== 3'(2'),5'-bisphosphate nucleotidase 2 (HAL22) in Candida albicans [Q59XQ1] ==

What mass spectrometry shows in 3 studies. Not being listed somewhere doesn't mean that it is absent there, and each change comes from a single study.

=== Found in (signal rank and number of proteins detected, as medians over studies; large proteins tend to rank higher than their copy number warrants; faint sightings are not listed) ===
  cultured cells — rank 1400 of 3600 (3 studies, 670 to 2300)

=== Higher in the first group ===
  Candida albicans cells | 15 min copper stress vs before copper, wild type | 1.6x (n=3)
  Candida albicans cells | 60 min copper stress vs before copper, wild type | 1.6x (n=2)